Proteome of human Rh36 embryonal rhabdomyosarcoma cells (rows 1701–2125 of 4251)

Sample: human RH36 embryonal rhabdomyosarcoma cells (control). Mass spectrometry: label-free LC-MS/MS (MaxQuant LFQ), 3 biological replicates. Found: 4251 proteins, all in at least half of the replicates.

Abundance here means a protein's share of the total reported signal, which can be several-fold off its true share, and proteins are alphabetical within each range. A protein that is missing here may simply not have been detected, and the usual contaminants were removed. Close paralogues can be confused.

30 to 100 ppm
AARS2 – Alanine--tRNA ligase, mitochondrial
ABCF1 – ATP-binding cassette sub-family F member 1
ABHD11 – sn-1-specific diacylglycerol lipase ABHD11
ACAD10 – Acyl-CoA dehydrogenase family member 10
ACOT7 – Cytosolic acyl coenzyme A thioester hydrolase
ACP2 – Lysosomal acid phosphatase
ACSL1 – Long-chain-fatty-acid--CoA ligase 1
ADD1 – Alpha-adducin
ADH5 – Alcohol dehydrogenase class-3
AIMP1 – Aminoacyl tRNA synthase complex-interacting multifunctional protein 1
AK1 – Adenylate kinase isoenzyme 1
AK4 – Adenylate kinase 4, mitochondrial
AKR1A1 – Aldo-keto reductase family 1 member A1
AKR7A2 – Aflatoxin B1 aldehyde reductase member 2
ALDH4A1 – Delta-1-pyrroline-5-carboxylate dehydrogenase, mitochondrial
ALG1 – Chitobiosyldiphosphodolichol beta-mannosyltransferase
ALG5 – Dolichyl-phosphate beta-glucosyltransferase
ANAPC1 – Anaphase-promoting complex subunit 1
ANP32E – Acidic leucine-rich nuclear phosphoprotein 32 family member E
ANTXR1 – Anthrax toxin receptor 1
AP2A2 – AP-2 complex subunit alpha-2
AP3B1 – AP-3 complex subunit beta-1
APOBEC3B – DNA dC->dU-editing enzyme APOBEC-3B
APOOL – MICOS complex subunit MIC27
ARMC1 – Armadillo repeat-containing protein 1
ARMCX3 – Armadillo repeat-containing X-linked protein 3
ARPC1A – Actin-related protein 2/3 complex subunit 1A
ASAH1 – Acid ceramidase
ASH2L – Set1/Ash2 histone methyltransferase complex subunit ASH2
ATP6V0A1 – V-type proton ATPase 116 kDa subunit a 1
ATP6V0D1 – V-type proton ATPase subunit d 1
ATP6V1E1 – V-type proton ATPase subunit E 1
AUH – Methylglutaconyl-CoA hydratase, mitochondrial
AURKB – Aurora kinase B
B2M – Beta-2-microglobulin
BAG6 – Large proline-rich protein BAG6
BAX – Apoptosis regulator BAX
BAZ1A – Bromodomain adjacent to zinc finger domain protein 1A
BCKDK – Branched-chain alpha-ketoacid dehydrogenase kinase
BTF3 – Transcription factor BTF3
BYSL – Bystin
C8orf82 – UPF0598 protein C8orf82
CAPN1 – Calpain-1 catalytic subunit
CARM1 – Histone-arginine methyltransferase CARM1
CCDC134 – Coiled-coil domain-containing protein 134
CCDC6 – Coiled-coil domain-containing protein 6
CCDC86 – Coiled-coil domain-containing protein 86
CD2BP2 – CD2 antigen cytoplasmic tail-binding protein 2
CD81 – CD81 antigen
CD9 – CD9 antigen
CD99 – CD99 antigen
CDC73 – Parafibromin
CDCA8 – Borealin
CDH15 – Cadherin-15
CDK11B – Cyclin-dependent kinase 11B
CDK5RAP3 – CDK5 regulatory subunit-associated protein 3
CDKN2A – Cyclin-dependent kinase inhibitor 2A
CERS6 – Ceramide synthase 6
CFL2 – Cofilin-2
CHD3 – Chromodomain-helicase-DNA-binding protein 3
CHID1 – Chitinase domain-containing protein 1
CHMP4B – Charged multivesicular body protein 4b
CLCN5 – H(+)/Cl(-) exchange transporter 5
CLPTM1 – Putative lipid scramblase CLPTM1
CMAS – N-acylneuraminate cytidylyltransferase
CMPK1 – UMP-CMP kinase
CNPY3 – Protein canopy homolog 3
COA4 – Cytochrome c oxidase assembly factor 4 homolog, mitochondrial
COL19A1 – Collagen alpha-1(XIX) chain
COL6A2 – Collagen alpha-2(VI) chain
COPS7B – COP9 signalosome complex subunit 7b
COPZ1 – Coatomer subunit zeta-1
COQ9 – Ubiquinone biosynthesis protein COQ9, mitochondrial
COX7A2 – Cytochrome c oxidase subunit 7A2, mitochondrial
CPD – Carboxypeptidase D
CRIP2 – Cysteine-rich protein 2
CRKL – Crk-like protein
CSRP2 – Cysteine and glycine-rich protein 2
CSTF2 – Cleavage stimulation factor subunit 2
CTDSPL2 – CTD small phosphatase-like protein 2
CTNNBL1 – Beta-catenin-like protein 1
CTR9 – RNA polymerase-associated protein CTR9 homolog
CTSL – Procathepsin L
CUL2 – Cullin-2
CUL3 – Cullin-3
CUX1 – Homeobox protein cut-like 1
CYB5A – Cytochrome b5
DCXR – L-xylulose reductase
DDR2 – Discoidin domain-containing receptor 2
DDX49 – Probable ATP-dependent RNA helicase DDX49
DDX51 – ATP-dependent RNA helicase DDX51
DERL1 – Derlin-1
DHCR7 – 7-dehydrocholesterol reductase
DHODH – Dihydroorotate dehydrogenase (quinone), mitochondrial
DNAJC13 – DnaJ homolog subfamily C member 13
DNAJC7 – DnaJ homolog subfamily C member 7
DNPEP – Aspartyl aminopeptidase
DNTTIP1 – Deoxynucleotidyltransferase terminal-interacting protein 1
DOLPP1 – Dolichyldiphosphatase 1
DPF2 – Zinc finger protein ubi-d4
DST – Dystonin
DUT – Deoxyuridine 5'-triphosphate nucleotidohydrolase, mitochondrial
DYNC1I2 – Cytoplasmic dynein 1 intermediate chain 2
EARS2 – Nondiscriminating glutamyl-tRNA synthetase EARS2, mitochondrial
EBF3/EBF4 – Transcription factor COE3
ECHDC3 – Enoyl-CoA hydratase domain-containing protein 3, mitochondrial
ECI2 – Enoyl-CoA delta isomerase 2
ECSIT – Evolutionarily conserved signaling intermediate in Toll pathway, mitochondrial
EDC4 – Enhancer of mRNA-decapping protein 4
EED – Polycomb protein EED
EHD1 – EH domain-containing protein 1
EHD2 – EH domain-containing protein 2
EHMT1 – Histone-lysine N-methyltransferase EHMT1
EIF3K – Eukaryotic translation initiation factor 3 subunit K
EIF4A2 – Eukaryotic initiation factor 4A-II
ELMOD2 – ELMO domain-containing protein 2
ELOVL1 – Very long chain fatty acid elongase 1
EMC7 – Endoplasmic reticulum membrane protein complex subunit 7
EMC8 – ER membrane protein complex subunit 8
EMSY – BRCA2-interacting transcriptional repressor EMSY
EPB41L3 – Band 4.1-like protein 3
EPHA2 – Ephrin type-A receptor 2
ERAL1 – GTPase Era, mitochondrial
ESF1 – ESF1 homolog
ETHE1 – Persulfide dioxygenase ETHE1, mitochondrial
EXOSC2 – Exosome complex component RRP4
EXOSC4 – Exosome complex component RRP41
EXOSC5 – Exosome complex component RRP46
EXOSC7 – Exosome complex component RRP42
EXOSC9 – Exosome complex component RRP45
FAHD1 – Oxaloacetate tautomerase FAHD1, mitochondrial
FKBP14 – Peptidyl-prolyl cis-trans isomerase FKBP14
FLII – Protein flightless-1 homolog
FNDC3A – Fibronectin type-III domain-containing protein 3A
FOXK1 – Forkhead box protein K1
FYCO1 – FYVE and coiled-coil domain-containing protein 1
GATAD2B – Transcriptional repressor p66-beta
GGCX – Vitamin K-dependent gamma-carboxylase
GLYR1 – Cytokine-like nuclear factor N-PAC
GNAI1 – Guanine nucleotide-binding protein G(i) subunit alpha-1
GOLGA5 – Golgin subfamily A member 5
GOLT1B – Vesicle transport protein GOT1B
GOSR1 – Golgi SNAP receptor complex member 1
GOSR2 – Golgi SNAP receptor complex member 2
GPAA1 – GPI-anchor transamidase component GPAA1
GPAT4 – Glycerol-3-phosphate acyltransferase 4
GRHPR – Glyoxylate reductase/hydroxypyruvate reductase
GRWD1 – Glutamate-rich WD repeat-containing protein 1
GSTO1 – Glutathione S-transferase omega-1
GTF2H2C/GTF2H2 – General transcription factor IIH subunit 2-like protein
GTF3C2 – General transcription factor 3C polypeptide 2
GTF3C3 – General transcription factor 3C polypeptide 3
GTPBP10 – GTP-binding protein 10
H2AX – Histone H2AX
HEXA – Beta-hexosaminidase subunit alpha
HLA-A – HLA class I histocompatibility antigen, A alpha chain
HNRNPLL – Heterogeneous nuclear ribonucleoprotein L-like
HPCAL1/HPCA – Hippocalcin-like protein 1
HPDL – 4-hydroxyphenylpyruvate dioxygenase-like protein
HS2ST1 – Heparan sulfate 2-O-sulfotransferase 1
HSDL1 – Inactive hydroxysteroid dehydrogenase-like protein 1
HSPA13 – Heat shock 70 kDa protein 13
HSPG2 – Basement membrane-specific heparan sulfate proteoglycan core protein
ILK – Scaffold protein ILK
IMP3 – U3 small nucleolar ribonucleoprotein protein IMP3
IMP4 – U3 small nucleolar ribonucleoprotein protein IMP4
INCENP – Inner centromere protein
INTS1 – Integrator complex subunit 1
ISG15 – Ubiquitin-like protein ISG15
ISOC2 – Isochorismatase domain-containing protein 2
ITGA11 – Integrin alpha-11
IWS1 – Protein IWS1 homolog
JAKMIP1/JAKMIP3 – Janus kinase and microtubule-interacting protein 1
KANK2 – KN motif and ankyrin repeat domain-containing protein 2
KATNAL2 – Katanin p60 ATPase-containing subunit A-like 2
KDELR1 – ER lumen protein-retaining receptor 1
KIF22 – Kinesin-like protein KIF22
KIF4A – Chromosome-associated kinesin KIF4A
LAMTOR1 – Ragulator complex protein LAMTOR1
LARP1 – La-related protein 1
LEMD3 – Inner nuclear membrane protein Man1
LIG3 – DNA ligase 3
LIMS1 – LIM and senescent cell antigen-like-containing domain protein 1
LIN7C – Protein lin-7 homolog C
LNPEP – Leucyl-cystinyl aminopeptidase
LNPK – Endoplasmic reticulum junction formation protein lunapark
LPCAT1 – Lysophosphatidylcholine acyltransferase 1
LPCAT4 – Lysophospholipid acyltransferase LPCAT4
LRRC47 – Leucine-rich repeat-containing protein 47
LSM2 – U6 snRNA-associated Sm-like protein LSm2
LSM4 – U6 snRNA-associated Sm-like protein LSm4
LSM6 – U6 snRNA-associated Sm-like protein LSm6
LTA4H – Leukotriene A-4 hydrolase
LYAR – Cell growth-regulating nucleolar protein
LYRM7 – Complex III assembly factor LYRM7
MAGEA10 – Melanoma-associated antigen 10
MAGED2 – Melanoma-associated antigen D2
MAN1B1 – Endoplasmic reticulum mannosyl-oligosaccharide 1,2-alpha-mannosidase
MAN2B1 – Lysosomal alpha-mannosidase
MAP2K1 – Dual specificity mitogen-activated protein kinase kinase 1
MARCHF5 – E3 ubiquitin-protein ligase MARCHF5
MARS1 – Methionine--tRNA ligase, cytoplasmic
MAVS – Mitochondrial antiviral-signaling protein
MBOAT7 – Membrane-bound acylglycerophosphatidylinositol O-acyltransferase MBOAT7
MCCC1 – Methylcrotonoyl-CoA carboxylase subunit alpha, mitochondrial
MECR – Enoyl-[acyl-carrier-protein] reductase, mitochondrial
METAP2 – Methionine aminopeptidase 2
MFAP1 – Microfibrillar-associated protein 1
MGME1 – Mitochondrial genome maintenance exonuclease 1
MGST1 – Microsomal glutathione S-transferase 1
MGST3 – Glutathione S-transferase 3, mitochondrial
MICU1 – Calcium uptake protein 1, mitochondrial
MICU2 – Calcium uptake protein 2, mitochondrial
MMP14 – Matrix metalloproteinase-14
MPC1 – Mitochondrial pyruvate carrier 1
MPC2 – Mitochondrial pyruvate carrier 2
MPDU1 – Mannose-P-dolichol utilization defect 1 protein
MRC2 – C-type mannose receptor 2
MRE11 – Double-strand break repair protein MRE11
MRM3 – rRNA methyltransferase 3, mitochondrial
MRPL14 – Large ribosomal subunit protein uL14m
MRPL2 – Large ribosomal subunit protein uL2m
MRPL22 – Large ribosomal subunit protein uL22m
MRPL23 – Large ribosomal subunit protein uL23m
MRPL27 – Large ribosomal subunit protein bL27m
MRPL40 – Large ribosomal subunit protein mL40
MRPL48 – Large ribosomal subunit protein mL48
MRPL51 – Large ribosomal subunit protein mL51
MRPL58 – Large ribosomal subunit protein mL62
MRPS11 – Small ribosomal subunit protein uS11m
MRPS12 – Small ribosomal subunit protein uS12m
MRPS15 – Small ribosomal subunit protein uS15m
MRPS16 – Small ribosomal subunit protein bS16m
MRPS30 – Large ribosomal subunit protein mL65
MT-ATP6 – ATP synthase F(0) complex subunit a
MXRA7 – Matrix-remodeling-associated protein 7
MYADM – Myeloid-associated differentiation marker
MYL1 – Myosin light chain 1/3, skeletal muscle isoform
NAA15 – N-alpha-acetyltransferase 15, NatA auxiliary subunit
NAGLU – Alpha-N-acetylglucosaminidase
NARS2 – Asparaginyl-tRNA synthetase
NCEH1 – Neutral cholesterol ester hydrolase 1
NDUFA10 – NADH dehydrogenase [ubiquinone] 1 alpha subcomplex subunit 10, mitochondrial
NDUFAF3 – NADH dehydrogenase [ubiquinone] 1 alpha subcomplex assembly factor 3
NDUFB4 – NADH dehydrogenase [ubiquinone] 1 beta subcomplex subunit 4
NDUFB5 – NADH dehydrogenase [ubiquinone] 1 beta subcomplex subunit 5, mitochondrial
NDUFB7 – NADH dehydrogenase [ubiquinone] 1 beta subcomplex subunit 7
NDUFS5 – NADH dehydrogenase [ubiquinone] iron-sulfur protein 5
NDUFS6 – NADH dehydrogenase [ubiquinone] iron-sulfur protein 6, mitochondrial
NDUFS7 – NADH dehydrogenase [ubiquinone] iron-sulfur protein 7, mitochondrial
NEMP1 – Nuclear envelope integral membrane protein 1
NFIC – Nuclear factor 1 C-type
NFS1 – Cysteine desulfurase
NGDN – Neuroguidin
NHP2 – H/ACA ribonucleoprotein complex subunit 2
NIF3L1 – NIF3-like protein 1
NIP7 – 60S ribosome subunit biogenesis protein NIP7 homolog
NIPBL – Nipped-B-like protein
NLN – Neurolysin, mitochondrial
NMT1 – Glycylpeptide N-tetradecanoyltransferase 1
NNMT – Nicotinamide N-methyltransferase
NOC4L – Nucleolar complex protein 4 homolog
NOP10 – H/ACA ribonucleoprotein complex subunit 3
NOP16 – Nucleolar protein 16
NPC1 – NPC intracellular cholesterol transporter 1
NPLOC4 – Nuclear protein localization protein 4 homolog
NSMCE3 – Non-structural maintenance of chromosomes element 3 homolog
NSUN5 – 28S rRNA (cytosine-C(5))-methyltransferase
NT5C3A – Cytosolic 5'-nucleotidase 3A
NUCB2 – Nucleobindin-2
NUP43 – Nucleoporin Nup43
NUP58 – Nucleoporin p58/p45
OLFML2A – Olfactomedin-like protein 2A
ORMDL1 – ORM1-like protein 1
OS9 – Protein OS-9
P3H4 – Endoplasmic reticulum protein SC65
PAFAH1B1 – Platelet-activating factor acetylhydrolase IB subunit beta
PAK2 – Serine/threonine-protein kinase PAK 2
PALS2 – Protein PALS2
PCCA – Propionyl-CoA carboxylase alpha chain, mitochondrial
PCM1 – Pericentriolar material 1 protein
PCMT1 – Protein-L-isoaspartate(D-aspartate) O-methyltransferase
PDCL – Phosducin-like protein
PDHX – Pyruvate dehydrogenase protein X component, mitochondrial
PDLIM4 – PDZ and LIM domain protein 4
PEG10 – Retrotransposon-derived protein PEG10
PEX14 – Peroxisomal membrane protein PEX14
PFN2 – Profilin-2
PGM1 – Phosphoglucomutase-1
PHF2 – Lysine-specific demethylase PHF2
PHF6 – PHD finger protein 6
PHIP – PH-interacting protein
PLP2 – Proteolipid protein 2
PLPBP – Pyridoxal phosphate homeostasis protein
PLRG1 – Pleiotropic regulator 1
PNMA8A – Paraneoplastic antigen-like protein 8A
PNO1 – RNA-binding protein PNO1
POFUT2 – GDP-fucose protein O-fucosyltransferase 2
POLR1B – DNA-directed RNA polymerase I subunit RPA2
POLR1E – DNA-directed RNA polymerase I subunit RPA49
POLR2C – DNA-directed RNA polymerase II subunit RPB3
POLR2E – DNA-directed RNA polymerases I, II, and III subunit RPABC1
PPA2 – Inorganic pyrophosphatase 2, mitochondrial
PPAN – Suppressor of SWI4 1 homolog
PPIH – Peptidyl-prolyl cis-trans isomerase H
PPIL1 – Peptidyl-prolyl cis-trans isomerase-like 1
PPIL3 – Peptidyl-prolyl cis-trans isomerase-like 3
PPP1R12A – Protein phosphatase 1 regulatory subunit 12A
PPP2R2A – Serine/threonine-protein phosphatase 2A 55 kDa regulatory subunit B alpha isoform
PRAF2 – PRA1 family protein 2
PREP – Prolyl endopeptidase
PRKCA – Protein kinase C alpha type
PRKRA – Interferon-inducible double-stranded RNA-dependent protein kinase activator A
PRMT5 – Protein arginine N-methyltransferase 5
PRORP – Mitochondrial ribonuclease P catalytic subunit
PRPF38B – Pre-mRNA-splicing factor 38B
PSMB7 – Proteasome subunit beta type-7
PSMD14 – 26S proteasome non-ATPase regulatory subunit 14
PTDSS1 – Phosphatidylserine synthase 1
PTGR1 – Prostaglandin reductase 1
PTMA – Prothymosin alpha
QKI – KH domain-containing RNA-binding protein QKI
QRSL1 – Glutamyl-tRNA(Gln) amidotransferase subunit A, mitochondrial
RAB39A – Ras-related protein Rab-39A
RAB5B – Ras-related protein Rab-5B
RAVER1 – Ribonucleoprotein PTB-binding 1
RBBP5 – Retinoblastoma-binding protein 5
RBM12 – RNA-binding protein 12
RBM26 – RNA-binding protein 26
RBM42 – RNA-binding protein 42
RCL1 – RNA 3'-terminal phosphate cyclase-like protein
RELA – Transcription factor p65
RFC3 – Replication factor C subunit 3
RFC5 – Replication factor C subunit 5
RHBDD2 – Rhomboid domain-containing protein 2
RMDN3 – Regulator of microtubule dynamics protein 3
RNF2 – E3 ubiquitin-protein ligase RING2
RO60 – RNA-binding protein RO60
ROMO1 – Reactive oxygen species modulator 1
RPA3 – Replication protein A 14 kDa subunit
RTN2 – Reticulon-2
S100A2 – Protein S100-A2
SARDH – Sarcosine dehydrogenase, mitochondrial
SBDS – Ribosome maturation protein SBDS
SCAMP1 – Secretory carrier-associated membrane protein 1
SCFD2 – Sec1 family domain-containing protein 2
SDF2L1 – Stromal cell-derived factor 2-like protein 1
SEC24C – Protein transport protein Sec24C
SEC61G – Protein transport protein Sec61 subunit gamma
SEL1L – Protein sel-1 homolog 1
SENP3 – Sentrin-specific protease 3
SEPTIN10 – Septin-10
SF3B4 – Splicing factor 3B subunit 4
SGCD – Delta-sarcoglycan
SIL1 – Nucleotide exchange factor SIL1
SIX1 – Homeobox protein SIX1
SLC25A17 – Peroxisomal membrane protein PMP34
SLC25A20 – Mitochondrial carnitine/acylcarnitine carrier protein
SLC2A1 – Solute carrier family 2, facilitated glucose transporter member 1
SLC7A5 – Large neutral amino acids transporter small subunit 1
SMS – Spermine synthase
SNAP23 – Synaptosomal-associated protein 23
SORD – Sorbitol dehydrogenase
SP100 – Nuclear autoantigen Sp-100
SPR – Sepiapterin reductase
SPRYD4 – SPRY domain-containing protein 4
SRBD1 – S1 RNA-binding domain-containing protein 1
SRP54 – Signal recognition particle subunit SRP54
SRSF11 – Serine/arginine-rich splicing factor 11
SSR1 – Translocon-associated protein subunit alpha
SSR3 – Translocon-associated protein subunit gamma
STAU1 – Double-stranded RNA-binding protein Staufen homolog 1
STRN – Striatin
STX12 – Syntaxin-12
STXBP3 – Syntaxin-binding protein 3
SUPT5H – Transcription elongation factor SPT5
SYPL1 – Synaptophysin-like protein 1
TACO1 – Translational activator of cytochrome c oxidase 1
TCEA1 – Transcription elongation factor A protein 1
TEX2 – Testis-expressed protein 2
TEX264 – Testis-expressed protein 264
TFB2M – Dimethyladenosine transferase 2, mitochondrial
TFIP11 – Tuftelin-interacting protein 11
THNSL1 – Threonine synthase-like 1
THOC3 – THO complex subunit 3
THOC7 – THO complex subunit 7
TIMM23/TIMM23B – Mitochondrial import inner membrane translocase subunit Tim23
TIMMDC1 – Complex I assembly factor TIMMDC1, mitochondrial
TM9SF1 – Transmembrane 9 superfamily member 1
TMED1 – Transmembrane emp24 domain-containing protein 1
TMEM126A – Transmembrane protein 126A
TMEM167A – Protein kish-A
TMEM201 – Transmembrane protein 201
TMEM209 – Transmembrane protein 209
TOMM20 – Mitochondrial import receptor subunit TOM20 homolog
TP53 – Cellular tumor antigen p53
TPD52L2 – Tumor protein D54
TPPP3 – Tubulin polymerization-promoting protein family member 3
TRUB1 – Pseudouridylate synthase TRUB1
TSN – Translin
TSNAX – Translin-associated protein X
TUBB2B – Tubulin beta-2B chain
TXLNA – Alpha-taxilin
TXNL1 – Thioredoxin-like protein 1
UBA6 – Ubiquitin-like modifier-activating enzyme 6
UBE2L3 – Ubiquitin-conjugating enzyme E2 L3
UBE2V1 – Ubiquitin-conjugating enzyme E2 variant 1
UBQLN1 – Ubiquilin-1
URB2 – Unhealthy ribosome biogenesis protein 2 homolog
UTP6 – U3 small nucleolar RNA-associated protein 6 homolog
VEZF1 – Vascular endothelial zinc finger 1
VKORC1L1 – Vitamin K epoxide reductase complex subunit 1-like protein 1
VPS29 – Vacuolar protein sorting-associated protein 29
WBP11 – WW domain-binding protein 11
WDR74 – WD repeat-containing protein 74
WDR82 – WD repeat-containing protein 82
WLS – Protein wntless homolog
WTAP – Pre-mRNA-splicing regulator WTAP
YTHDC1 – YTH domain-containing protein 1
YY1 – Transcriptional repressor protein YY1
ZFPL1 – Zinc finger protein-like 1
ZNF22 – Zinc finger protein 22
ZNF512B – Zinc finger protein 512B
ZRANB2 – Zinc finger Ran-binding domain-containing protein 2
ZYX – Zyxin